**Peptidase A1 domain-containing protein (PLEOSDRAFT_1112018) in Pleurotus ostreatus [A0A067NZB0]**

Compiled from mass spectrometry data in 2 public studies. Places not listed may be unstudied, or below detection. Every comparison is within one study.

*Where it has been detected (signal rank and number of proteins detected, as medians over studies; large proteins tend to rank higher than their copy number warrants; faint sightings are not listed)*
- cultured cells  #2600 of 3900 (1 study)

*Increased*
- xylose only vs glucose only as carbon source, in Pleurotus ostreatus mycelium grown in submerged culture: 2.6× (n=2)
- 30% glucose/70% xylose vs glucose only as carbon source, in Pleurotus ostreatus mycelium grown in submerged culture: 2× (n=2)